**Rattus norvegicus Rab1A, Ras-related protein Rab-1A**

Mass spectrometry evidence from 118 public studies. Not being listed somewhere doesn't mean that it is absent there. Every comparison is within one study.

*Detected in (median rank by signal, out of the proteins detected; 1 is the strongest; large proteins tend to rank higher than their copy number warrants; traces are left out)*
• oligodendrocyte precursor cells	#69 of 3400 (1 study)
• trigeminal ganglion	#93 of 4800 (1 study)
• cultured neuronal cells	#110 of 6300 (1 study)
• cerebral cortex	#100 of 3900 (1 study)
• bone marrow mesenchymal stromal cells	#140 of 7300 (1 study)
• INS-1E cells	#140 of 6300 (2 studies, 44 to 230)
• prostate	#120 of 3900 (1 study)
• medial prefrontal cortex	#130 of 4500 (1 study)
• lung	#140 of 5100 (3 studies, 98 to 170)
• INS-1 832/13 cells	#110 of 3200 (1 study)
• submandibular gland	#160 of 4700 (1 study)
• glomerulus	#200 of 6200 (1 study)
• kidney tubules	#200 of 5900 (1 study)
• cortical neurons	#210 of 3300 (2 studies)
• nucleus accumbens	#320 of 5900 (2 studies, 240 to 400)
• spleen	#210 of 2600 (1 study)
• cardiac fibroblasts	#250 of 2800 (1 study)
• INS-1 cells	#350 of 5000 (1 study)
• hippocampus	#300 of 3800 (10 studies, middle half 250 to 560)
• testis	#280 of 3000 (4 studies, 100 to 640)
• cardiomyocyte-neuron co-culture	#250 of 2500 (1 study)
• neocortex	#300 of 3300 (1 study)
• retina	#140 of 690 (1 study)
• spinal cord	#420 of 6200 (3 studies, 400 to 1600)
• RCS cells	#320 of 3400 (1 study)
• skeletal muscle	#320 of 2600 (2 studies, 310 to 320)
• brain	#380 of 3200 (9 studies, middle half 270 to 460)
• kidney	#420 of 4000 (6 studies, 160 to 620)
• liver microtissues	#200 of 880 (1 study)
• medial amygdala	#460 of 4500 (1 study)
• spermatids	#450 of 4200 (1 study)
• periodontal ligament	#170 of 600 (1 study)
• Sertoli cells	#480 of 4400 (1 study)
• NR8383 cells	#440 of 3700 (2 studies, 170 to 700)
• astrocytes	#340 of 2200 (2 studies, 190 to 490)
• bronchoalveolar lavage fluid	#250 of 1100 (1 study)
• spermatocytes	#500 of 4300 (1 study)
• urine	#330 of 1900 (1 study)
• blood	#280 of 1400 (1 study)
• ependymal cells	#270 of 1100 (1 study)
• heart ventricle	#370 of 2100 (1 study)
• PC12 cells	#490 of 3600 (3 studies, 180 to 820)
• primary hepatocytes	#380 of 2200 (1 study)
• cardiomyocytes	#510 of 3500 (4 studies, 310 to 610)
• spinal dorsal horn	#380 of 1700 (1 study)
• cerebellum molecular layer	#670 of 5100 (1 study)
• frontal cortex	#730 of 5800 (2 studies, 360 to 1100)
• right atrium	#780 of 5700 (1 study)
• left atrium	#770 of 5600 (1 study)
• cerebellar white matter	#730 of 4900 (1 study)
• C6 cells	#340 of 1100 (2 studies, 200 to 480)
• heart	#700 of 4100 (10 studies, middle half 420 to 1000)
• lateral septum	#680 of 3800 (1 study)
• liver	#580 of 2800 (13 studies, middle half 410 to 680)
• neurointermediate lobe of pituitary	#1000 of 7400 (2 studies, 710 to 1300)
• heart left ventricle	#690 of 3300 (4 studies, 410 to 1300)
• right ventricle	#870 of 5300 (1 study)
• skin	#340 of 780 (1 study)
• cochlea	#630 of 2000 (1 study)
• left ventricle	#1000 of 5400 (1 study)
• colon	#660 of 1800 (1 study)
• visual cortex	#720 of 1900 (1 study)
• muscle	#670 of 1400 (1 study)
• thymus	#1300 of 3800 (1 study)
• NR8383 macrophages	#780 of 1300 (1 study)
• primitive heart tube	#1900 of 7100 (1 study)
• plantaris muscle	#780 of 1100 (1 study)
• atrial cardiomyocytes	#1800 of 4400 (1 study)
• biotube graft	#1100 of 1600 (1 study)
• heart primordium	#2700 of 7200 (1 study)

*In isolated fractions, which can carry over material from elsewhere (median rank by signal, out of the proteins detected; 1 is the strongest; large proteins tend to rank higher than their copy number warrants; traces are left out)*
• brain, synaptic vesicles	#24 of 2300 (2 studies, 22 to 26)
• L6 myoblasts, membranes	#69 of 6200 (1 study)
• INS-1E cells, membranes	#170 of 9300 (1 study)
• INS-1E cells, nucleus	#310 of 9300 (1 study)
• frontal cortex, synaptosomes	#270 of 6700 (1 study)
• liver, microsomes	#280 of 5400 (1 study)
• prefrontal cortex, non-synaptic mitochondria	#120 of 960 (1 study)
• hippocampus, synaptoneurosomes	#260 of 3800 (1 study)
• cultured neurons, membranes	#240 of 2300 (1 study)
• spermatids, manchette	#240 of 1700 (1 study)
• cardiomyocytes, membranes and myofilaments	#250 of 1500 (1 study)
• PC12 cells, culture medium	#230 of 1200 (1 study)
• prefrontal cortex, synaptosol	#190 of 850 (1 study)
• striatum, membranes	#340 of 2400 (1 study)
• hippocampus, synaptosomes	#380 of 2100 (1 study)
• outer renal cortex, depleted of abundant proteins	#330 of 1500 (1 study)
• juxtamedullary renal cortex, depleted of abundant proteins	#340 of 1500 (1 study)
• BxPC-3 cells, extracellular vesicles (Homo sapiens with Rattus norvegicus)	#290 of 960 (1 study)
• INS-1E cells, cytoplasm	#760 of 6800 (1 study)
• prefrontal cortex, synaptosomes	#440 of 1800 (1 study)
• cultured neuronal cells, culture medium	#680 of 2900 (1 study)

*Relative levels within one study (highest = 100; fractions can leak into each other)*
• brain 100, kidney 77, lung 75, testis 65, down to heart 32
• kidney 100, lung 87, testis 74, skeletal muscle 46
• fractions of INS-1E cells: membranes 100, nucleus 93, whole 74, cytoplasm 33

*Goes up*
• angiotumoroid (tumor cells plus microvascular fragments) vs microvascular fragment spheroid [angiotumoroids of primary rat breast tumor cells co-cultured with adipose-derived microvascular fragments in low-attachment culture vs spheroids of rat adipose-derived microvascular fragments grown in low-attachment culture]: 1.7x (n=4)

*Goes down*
• 7-day myotubes vs undifferentiated myoblasts [membrane-enriched fraction of rat L6 myoblast cell line differentiated into myotubes]: 1.6x (n=3)
• ATG5 knockout vs wild type [rat PC12 cells (total cell lysate)]: 1.7x (n=3)

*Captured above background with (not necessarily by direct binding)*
• Tent5a wild-type pull-down vs uninduced control pull-down [anti-HA pull-downs from rat INS-1E cells]: quantified only in Tent5a WT (n=4)

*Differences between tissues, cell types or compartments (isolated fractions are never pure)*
• synaptic vesicle fraction vs synaptosome fraction [Rattus norvegicus brain]: 7.1x higher (n=3)
• brain vs liver [Rattus norvegicus]: 1.7x higher (n=3)
• cardiac fibroblasts vs cardiomyocytes [Rattus norvegicus]: 1.7x higher (n=3)
• cytoplasm vs total lysate [Rattus norvegicus INS-1E cells]: 2.8x lower (n=3)
• kidney vs liver [Rattus norvegicus]: 1.6x higher (n=3)
• liver vs brain [Rattus norvegicus]: 2.1x lower (n=8, technical repeats)
• skeletal muscle vs liver, both fresh frozen [Rattus norvegicus]: 2.5x lower (n=4)
• leg muscle vs kidney [Rattus norvegicus]: 2x lower (n=4)
• testis vs liver [Rattus norvegicus]: 1.6x higher (n=3)